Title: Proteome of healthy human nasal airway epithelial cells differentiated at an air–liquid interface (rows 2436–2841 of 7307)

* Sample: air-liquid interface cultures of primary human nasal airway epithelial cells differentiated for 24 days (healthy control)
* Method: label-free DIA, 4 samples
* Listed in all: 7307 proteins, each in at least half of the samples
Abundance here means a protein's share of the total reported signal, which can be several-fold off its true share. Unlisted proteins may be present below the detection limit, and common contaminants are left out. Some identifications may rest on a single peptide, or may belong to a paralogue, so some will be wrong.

2436. BBS4 [Q96RK4] | 58 ppm
2437. PLSCR1 [O15162] | 58 ppm
2438. BRI3 [O95415] | 58 ppm
2439. RABEP2 [Q9H5N1] | 58 ppm
2440. GPX4 [P36969] | 58 ppm
2441. NAT14 [Q8WUY8] | 58 ppm
2442. MYO18A [Q92614] | 58 ppm
2443. NUBPL [Q8TB37] | 58 ppm
2444. PTRHD1 [Q6GMV3] | 58 ppm
2445. PAXX [Q9BUH6] | 58 ppm
2446. MTIF2 [P46199] | 58 ppm
2447. EGFR [P00533] | 57 ppm
2448. MMP14 [P50281] | 57 ppm
2449. RAB9A [P51151] | 57 ppm
2450. GATAD2A [Q86YP4] | 57 ppm
2451. STK39 [Q9UEW8] | 57 ppm
2452. MINK1 [Q8N4C8] | 57 ppm
2453. FAM120B [Q96EK7] | 57 ppm
2454. ASH2L [Q9UBL3] | 57 ppm
2455. KIF3A [Q9Y496] | 57 ppm
2456. ARL2BP [Q9Y2Y0] | 57 ppm
2457. VPS13C [Q709C8] | 57 ppm
2458. CDK1 [P06493] | 57 ppm
2459. FN3KRP [Q9HA64] | 57 ppm
2460. MTX2 [O75431] | 57 ppm
2461. GAK [O14976] | 57 ppm
2462. ZDHHC5 [Q9C0B5] | 57 ppm
2463. WDR5 [P61964] | 57 ppm
2464. ERLIN1 [O75477] | 57 ppm
2465. FAM83H [Q6ZRV2] | 57 ppm
2466. ATP6V1H [Q9UI12] | 57 ppm
2467. SEH1L [Q96EE3] | 57 ppm
2468. DNAAF2 [Q9NVR5] | 57 ppm
2469. HOOK1 [Q9UJC3] | 57 ppm
2470. PSME3IP1 [Q9GZU8] | 57 ppm
2471. ABHD16A [O95870] | 57 ppm
2472. PTPN6 [P29350] | 57 ppm
2473. PKP4 [Q99569] | 57 ppm
2474. NOP56 [O00567] | 56 ppm
2475. MMP3 [P08254] | 56 ppm
2476. ACTR10 [Q9NZ32] | 56 ppm
2477. DNAH12 [Q6ZR08] | 56 ppm
2478. STMN1 [P16949] | 56 ppm
2479. RPAP3 [Q9H6T3] | 56 ppm
2480. DDB2 [Q92466] | 56 ppm
2481. ENKUR [Q8TC29] | 56 ppm
2482. ARFGEF1 [Q9Y6D6] | 56 ppm
2483. CSK [P41240] | 56 ppm
2484. PIP4K2C [Q8TBX8] | 56 ppm
2485. CAPN7 [Q9Y6W3] | 56 ppm
2486. SRPK1 [Q96SB4] | 56 ppm
2487. PI4KA [P42356] | 56 ppm
2488. CYBA [P13498] | 56 ppm
2489. WDR82 [Q6UXN9] | 56 ppm
2490. UBE3B [Q7Z3V4] | 56 ppm
2491. NUP133 [Q8WUM0] | 56 ppm
2492. RAB22A [Q9UL26] | 56 ppm
2493. NOL4 [O94818] | 56 ppm
2494. NCK1 [P16333] | 56 ppm
2495. COQ8A [Q8NI60] | 56 ppm
2496. GLRX3 [O76003] | 56 ppm
2497. VPS25 [Q9BRG1] | 56 ppm
2498. MAP1S [Q66K74] | 56 ppm
2499. UBE4A [Q14139] | 56 ppm
2500. TMPRSS11B [Q86T26] | 56 ppm
2501. CDH3 [P22223] | 56 ppm
2502. LAS1L [Q9Y4W2] | 55 ppm
2503. CTNNBL1 [Q8WYA6] | 55 ppm
2504. TNPO1 [Q92973] | 55 ppm
2505. CLIC4 [Q9Y696] | 55 ppm
2506. MFSD10 [Q14728] | 55 ppm
2507. TADA2B [Q86TJ2] | 55 ppm
2508. DAPL1 [A0PJW8] | 55 ppm
2509. STXBP5 [Q5T5C0] | 55 ppm
2510. JPT1 [Q9UK76] | 55 ppm
2511. PTPRK [Q15262] | 55 ppm
2512. RBMXL1 [Q96E39] | 55 ppm
2513. KYNU [Q16719] | 55 ppm
2514. KATNA1 [O75449] | 55 ppm
2515. ACADS [P16219] | 55 ppm
2516. MPV17 [P39210] | 55 ppm
2517. SKIC2 [Q15477] | 55 ppm
2518. STK11IP [Q8N1F8] | 55 ppm
2519. TM7SF2 [O76062] | 55 ppm
2520. PLEKHF2 [Q9H8W4] | 55 ppm
2521. MECP2 [P51608] | 55 ppm
2522. NUDT2 [P50583] | 55 ppm
2523. CIAO1 [O76071] | 55 ppm
2524. RAP1A [P62834] | 55 ppm
2525. MSH2 [P43246] | 55 ppm
2526. MRPL14 [Q6P1L8] | 55 ppm
2527. MAP2K4 [P45985] | 55 ppm
2528. ERGIC3 [Q9Y282] | 55 ppm
2529. SYAP1 [Q96A49] | 55 ppm
2530. ADNP [Q9H2P0] | 55 ppm
2531. ALG2 [Q9H553] | 55 ppm
2532. NUP160 [Q12769] | 55 ppm
2533. SLC30A9 [Q6PML9] | 55 ppm
2534. RBM47 [A0AV96] | 55 ppm
2535. MBOAT1 [Q6ZNC8] | 54 ppm
2536. TMEM126A [Q9H061] | 54 ppm
2537. RCN2 [Q14257] | 54 ppm
2538. BRIX1 [Q8TDN6] | 54 ppm
2539. PFDN1 [O60925] | 54 ppm
2540. FBXL8 [Q96CD0] | 54 ppm
2541. ABHD10 [Q9NUJ1] | 54 ppm
2542. UBQLN1 [Q9UMX0] | 54 ppm
2543. FYTTD1 [Q96QD9] | 54 ppm
2544. BICDL2 [A1A5D9] | 54 ppm
2545. CUL1 [Q13616] | 54 ppm
2546. PLBD2 [Q8NHP8] | 54 ppm
2547. NFS1 [Q9Y697] | 54 ppm
2548. DTYMK [P23919] | 54 ppm
2549. GTPBP4 [Q9BZE4] | 54 ppm
2550. DNAJC19 [Q96DA6] | 54 ppm
2551. RFT1 [Q96AA3] | 54 ppm
2552. CLPX [O76031] | 54 ppm
2553. FEN1 [P39748] | 54 ppm
2554. SAXO2 [Q658L1] | 54 ppm
2555. DBN1 [Q16643] | 54 ppm
2556. TCOF1 [Q13428] | 54 ppm
2557. RANGAP1 [P46060] | 54 ppm
2558. SERPINF1 [P36955] | 54 ppm
2559. TMEM214 [Q6NUQ4] | 54 ppm
2560. MX1 [P20591] | 54 ppm
2561. ZNF25/ZNF248 [P17030] | 54 ppm
2562. NPEPL1 [Q8NDH3] | 54 ppm
2563. RP1 [P56715] | 54 ppm
2564. DYNLL2 [Q96FJ2] | 54 ppm
2565. CLASP2 [O75122] | 54 ppm
2566. CSNK1D [P48730] | 54 ppm
2567. ZNF652 [Q9Y2D9] | 54 ppm
2568. TTC9 [Q92623] | 54 ppm
2569. MARCHF5 [Q9NX47] | 54 ppm
2570. TCIRG1 [Q13488] | 54 ppm
2571. DAG1 [Q14118] | 54 ppm
2572. ATP6AP1 [Q15904] | 54 ppm
2573. SUN2 [Q9UH99] | 53 ppm
2574. ARFGAP3 [Q9NP61] | 53 ppm
2575. HLA-DRA [P01903] | 53 ppm
2576. FARP2 [O94887] | 53 ppm
2577. NDUFB1 [O75438] | 53 ppm
2578. KIF3B [O15066] | 53 ppm
2579. NOS2 [P35228] | 53 ppm
2580. ZNG1B [Q8IUF1] | 53 ppm
2581. TMEM65 [Q6PI78] | 53 ppm
2582. GOLGB1 [Q14789] | 53 ppm
2583. ABRAXAS2 [Q15018] | 53 ppm
2584. DHX57 [Q6P158] | 53 ppm
2585. FYCO1 [Q9BQS8] | 53 ppm
2586. WDR35 [Q9P2L0] | 53 ppm
2587. EOGT [Q5NDL2] | 53 ppm
2588. PSPH [P78330] | 53 ppm
2589. RBM10 [P98175] | 53 ppm
2590. LGALS8 [O00214] | 53 ppm
2591. BCAT1 [P54687] | 53 ppm
2592. PDP1 [Q9P0J1] | 53 ppm
2593. FAM98C [Q17RN3] | 53 ppm
2594. TLE5 [Q08117] | 53 ppm
2595. NUP205 [Q92621] | 53 ppm
2596. SORL1 [Q92673] | 53 ppm
2597. GORASP2 [Q9H8Y8] | 53 ppm
2598. CRK [P46108] | 53 ppm
2599. CFAP161 [Q6P656] | 53 ppm
2600. FKBP9 [O95302] | 53 ppm
2601. TRMT10C [Q7L0Y3] | 53 ppm
2602. TOP2B [Q02880] | 53 ppm
2603. ABCB6 [Q9NP58] | 53 ppm
2604. TMEM179B [Q7Z7N9] | 53 ppm
2605. RAB21 [Q9UL25] | 53 ppm
2606. ATP6V1D [Q9Y5K8] | 53 ppm
2607. LAMP2 [P13473] | 53 ppm
2608. TBCD [Q9BTW9] | 53 ppm
2609. MECR [Q9BV79] | 53 ppm
2610. RDH10 [Q8IZV5] | 53 ppm
2611. CCDC124 [Q96CT7] | 53 ppm
2612. BRD4 [O60885] | 53 ppm
2613. FAH [P16930] | 53 ppm
2614. ASF1A [Q9Y294] | 52 ppm
2615. LARP4B [Q92615] | 52 ppm
2616. MACROD1 [Q9BQ69] | 52 ppm
2617. NUDT19 [A8MXV4] | 52 ppm
2618. CARM1 [Q86X55] | 52 ppm
2619. DERPC [P0CG12] | 52 ppm
2620. NAT10 [Q9H0A0] | 52 ppm
2621. FAM3B [P58499] | 52 ppm
2622. TMEM131L [A2VDJ0] | 52 ppm
2623. PFKM [P08237] | 52 ppm
2624. WARS2 [Q9UGM6] | 52 ppm
2625. PYCR2 [Q96C36] | 52 ppm
2626. VPS11 [Q9H270] | 52 ppm
2627. GNE [Q9Y223] | 52 ppm
2628. ELP1 [O95163] | 52 ppm
2629. MRPS7 [Q9Y2R9] | 52 ppm
2630. NDUFB2 [O95178] | 52 ppm
2631. ITGAV [P06756] | 52 ppm
2632. BACC1 [Q8IXM2] | 52 ppm
2633. CCDC22 [O60826] | 52 ppm
2634. ARFGAP1 [Q8N6T3] | 52 ppm
2635. SCAMP1 [O15126] | 52 ppm
2636. XAB2 [Q9HCS7] | 52 ppm
2637. P4HTM [Q9NXG6] | 52 ppm
2638. MOV10 [Q9HCE1] | 52 ppm
2639. CAV1 [Q03135] | 52 ppm
2640. LRG1 [P02750] | 52 ppm
2641. LBR [Q14739] | 52 ppm
2642. TBC1D10A [Q9BXI6] | 52 ppm
2643. PROM2 [Q8N271] | 52 ppm
2644. SLC3A2 [P08195] | 52 ppm
2645. MMUT [P22033] | 52 ppm
2646. MROH1 [Q8NDA8] | 52 ppm
2647. NBEAL2 [Q6ZNJ1] | 52 ppm
2648. NFKB1 [P19838] | 52 ppm
2649. PPP2R5D [Q14738] | 52 ppm
2650. UAP1 [Q16222] | 52 ppm
2651. MRPS16 [Q9Y3D3] | 51 ppm
2652. C2CD5 [Q86YS7] | 51 ppm
2653. UBXN10 [Q96LJ8] | 51 ppm
2654. QDPR [P09417] | 51 ppm
2655. AP1M1 [Q9BXS5] | 51 ppm
2656. GTF2A2 [P52657] | 51 ppm
2657. ERBIN [Q96RT1] | 51 ppm
2658. C11orf68 [Q9H3H3] | 51 ppm
2659. PRRC2A [P48634] | 51 ppm
2660. CUL3 [Q13618] | 51 ppm
2661. BSPRY [Q5W0U4] | 51 ppm
2662. TRAFD1 [O14545] | 51 ppm
2663. SAE1 [Q9UBE0] | 51 ppm
2664. ALG1 [Q9BT22] | 51 ppm
2665. ACP3 [P15309] | 51 ppm
2666. PADI1 [Q9ULC6] | 51 ppm
2667. NME9 [Q86XW9] | 51 ppm
2668. GRIP2 [Q9C0E4] | 51 ppm
2669. KIAA0930 [Q6ICG6] | 51 ppm
2670. PALLD [Q8WX93] | 51 ppm
2671. SDC4 [P31431] | 51 ppm
2672. KIAA1191 [Q96A73] | 51 ppm
2673. COQ6 [Q9Y2Z9] | 51 ppm
2674. VPS4A [Q9UN37] | 51 ppm
2675. PCBD2 [Q9H0N5] | 51 ppm
2676. RALB [P11234] | 51 ppm
2677. HTRA2 [O43464] | 51 ppm
2678. FIP1L1 [Q6UN15] | 51 ppm
2679. WDR44 [Q5JSH3] | 51 ppm
2680. FAM136A [Q96C01] | 51 ppm
2681. CASP1 [P29466] | 51 ppm
2682. CHMP2B [Q9UQN3] | 51 ppm
2683. MAGED2 [Q9UNF1] | 51 ppm
2684. EIF4G3 [O43432] | 51 ppm
2685. VPS18 [Q9P253] | 51 ppm
2686. PRCP [P42785] | 51 ppm
2687. TACC2 [O95359] | 50 ppm
2688. SMU1 [Q2TAY7] | 50 ppm
2689. NAPA [P54920] | 50 ppm
2690. STXBP3 [O00186] | 50 ppm
2691. CHCHD6 [Q9BRQ6] | 50 ppm
2692. TOMM22 [Q9NS69] | 50 ppm
2693. STEAP3 [Q658P3] | 50 ppm
2694. PHF1 [O43189] | 50 ppm
2695. LANCL2 [Q9NS86] | 50 ppm
2696. MAP2K3 [P46734] | 50 ppm
2697. HACD2 [Q6Y1H2] | 50 ppm
2698. CSRP1 [P21291] | 50 ppm
2699. NEDD4L [Q96PU5] | 50 ppm
2700. USP39 [Q53GS9] | 50 ppm
2701. IL18 [Q14116] | 50 ppm
2702. KIF16B [Q96L93] | 50 ppm
2703. DR1 [Q01658] | 50 ppm
2704. ASTN2 [O75129] | 50 ppm
2705. TOR4A [Q9NXH8] | 50 ppm
2706. TMX3 [Q96JJ7] | 50 ppm
2707. CRKL [P46109] | 50 ppm
2708. LACTB2 [Q53H82] | 50 ppm
2709. CAPN5 [O15484] | 50 ppm
2710. WDR13 [Q9H1Z4] | 50 ppm
2711. CHST9 [Q7L1S5] | 50 ppm
2712. LIMK2 [P53671] | 50 ppm
2713. NPLOC4 [Q8TAT6] | 50 ppm
2714. TOR1AIP2 [Q8NFQ8] | 50 ppm
2715. SMC3 [Q9UQE7] | 50 ppm
2716. YTHDF3 [Q7Z739] | 50 ppm
2717. TBK1 [Q9UHD2] | 50 ppm
2718. MLF1 [P58340] | 50 ppm
2719. DAPP1 [Q9UN19] | 50 ppm
2720. ANKFY1 [Q9P2R3] | 50 ppm
2721. SEC62 [Q99442] | 50 ppm
2722. PRPS1 [P60891] | 50 ppm
2723. GIT1 [Q9Y2X7] | 50 ppm
2724. MYBBP1A [Q9BQG0] | 50 ppm
2725. CHKB [Q9Y259] | 50 ppm
2726. GBF1 [Q92538] | 50 ppm
2727. RAI14 [Q9P0K7] | 50 ppm
2728. CIRBP [Q14011] | 50 ppm
2729. CLUH [O75153] | 50 ppm
2730. GPAA1 [O43292] | 49 ppm
2731. ATP6V1F [Q16864] | 49 ppm
2732. SRR [Q9GZT4] | 49 ppm
2733. ATP5MJ [P56378] | 49 ppm
2734. IQCE [Q6IPM2] | 49 ppm
2735. PRSS8 [Q16651] | 49 ppm
2736. COMMD3 [Q9UBI1] | 49 ppm
2737. ATXN2 [Q99700] | 49 ppm
2738. WDR33 [Q9C0J8] | 49 ppm
2739. MTOR [P42345] | 49 ppm
2740. TMX4 [Q9H1E5] | 49 ppm
2741. CELSR1 [Q9NYQ6] | 49 ppm
2742. FUNDC2 [Q9BWH2] | 49 ppm
2743. CTNNA2 [P26232] | 49 ppm
2744. LARP7 [Q4G0J3] | 49 ppm
2745. ST14 [Q9Y5Y6] | 49 ppm
2746. PLD3 [Q8IV08] | 49 ppm
2747. RBM33 [Q96EV2] | 49 ppm
2748. THOC1 [Q96FV9] | 49 ppm
2749. ANP32E [Q9BTT0] | 49 ppm
2750. MAB21L4 [Q08AI8] | 49 ppm
2751. GAS2L2 [Q8NHY3] | 49 ppm
2752. WIPF2 [Q8TF74] | 49 ppm
2753. LSM14A [Q8ND56] | 49 ppm
2754. ZRANB2 [O95218] | 49 ppm
2755. CDC73 [Q6P1J9] | 49 ppm
2756. HMBS [P08397] | 49 ppm
2757. UBAC1 [Q9BSL1] | 49 ppm
2758. DAP3 [P51398] | 49 ppm
2759. IFT57 [Q9NWB7] | 49 ppm
2760. L2HGDH [Q9H9P8] | 49 ppm
2761. MAOB [P27338] | 49 ppm
2762. TBL2 [Q9Y4P3] | 49 ppm
2763. NRF1 [Q16656] | 48 ppm
2764. LRRC1 [Q9BTT6] | 48 ppm
2765. GRIPAP1 [Q4V328] | 48 ppm
2766. TIMM29 [Q9BSF4] | 48 ppm
2767. HECTD3 [Q5T447] | 48 ppm
2768. DCUN1D1 [Q96GG9] | 48 ppm
2769. NUP54 [Q7Z3B4] | 48 ppm
2770. RAB5A [P20339] | 48 ppm
2771. OPLAH [O14841] | 48 ppm
2772. INTS11 [Q5TA45] | 48 ppm
2773. PALMD [Q9NP74] | 48 ppm
2774. MRI1 [Q9BV20] | 48 ppm
2775. GATAD2B [Q8WXI9] | 48 ppm
2776. EIF5B [O60841] | 48 ppm
2777. PAIP1 [Q9H074] | 48 ppm
2778. COQ4 [Q9Y3A0] | 48 ppm
2779. THYN1 [Q9P016] | 48 ppm
2780. OPA3 [Q9H6K4] | 48 ppm
2781. PITPNM1 [O00562] | 48 ppm
2782. LENG9 [Q96B70] | 48 ppm
2783. WDR19 [Q8NEZ3] | 48 ppm
2784. FAT1 [Q14517] | 48 ppm
2785. TEX264 [Q9Y6I9] | 48 ppm
2786. SFXN2 [Q96NB2] | 48 ppm
2787. PDLIM2 [Q96JY6] | 48 ppm
2788. NSUN2 [Q08J23] | 48 ppm
2789. TRNT1 [Q96Q11] | 48 ppm
2790. SMS [P52788] | 48 ppm
2791. P4HA1 [P13674] | 48 ppm
2792. MRPS24 [Q96EL2] | 48 ppm
2793. AARS2 [Q5JTZ9] | 48 ppm
2794. WDR54 [Q9H977] | 48 ppm
2795. MRPS11 [P82912] | 48 ppm
2796. GSTM2 [P28161] | 48 ppm
2797. C11orf98 [E9PRG8] | 48 ppm
2798. GPX2 [P18283] | 48 ppm
2799. ADPGK [Q9BRR6] | 48 ppm
2800. LAMB3 [Q13751] | 48 ppm
2801. NFYC [Q13952] | 48 ppm
2802. NOL3 [O60936] | 48 ppm
2803. PALM [O75781] | 48 ppm
2804. SLC1A5 [Q15758] | 48 ppm
2805. ABAT [P80404] | 48 ppm
2806. VPS16 [Q9H269] | 48 ppm
2807. QPCTL [Q9NXS2] | 48 ppm
2808. MRPL16 [Q9NX20] | 48 ppm
2809. RALYL [Q86SE5] | 47 ppm
2810. TXLNA [P40222] | 47 ppm
2811. SMARCD2 [Q92925] | 47 ppm
2812. TSPAN1 [O60635] | 47 ppm
2813. EPCAM [P16422] | 47 ppm
2814. RAD21 [O60216] | 47 ppm
2815. CRADD [P78560] | 47 ppm
2816. SNX5 [Q9Y5X3] | 47 ppm
2817. EMC8 [O43402] | 47 ppm
2818. GOLGA4 [Q13439] | 47 ppm
2819. NASP [P49321] | 47 ppm
2820. MRPS22 [P82650] | 47 ppm
2821. CD46 [P15529] | 47 ppm
2822. OSBPL8 [Q9BZF1] | 47 ppm
2823. ACACA [Q13085] | 47 ppm
2824. PPIH [O43447] | 47 ppm
2825. MGMT [P16455] | 47 ppm
2826. NDUFAB1 [O14561] | 47 ppm
2827. INTS7 [Q9NVH2] | 47 ppm
2828. TBC1D17 [Q9HA65] | 47 ppm
2829. TC2N [Q8N9U0] | 47 ppm
2830. PSMB7 [Q99436] | 47 ppm
2831. SBF1 [O95248] | 47 ppm
2832. CDRT15 [Q96T59] | 47 ppm
2833. PRPF4 [O43172] | 47 ppm
2834. PYCR3 [Q53H96] | 47 ppm
2835. NADK2 [Q4G0N4] | 47 ppm
2836. LPCAT2 [Q7L5N7] | 47 ppm
2837. CPSF2 [Q9P2I0] | 47 ppm
2838. ARPP19 [P56211] | 47 ppm
2839. RUFY1 [Q96T51] | 47 ppm
2840. PEX19 [P40855] | 47 ppm
2841. GAMT [Q14353] | 47 ppm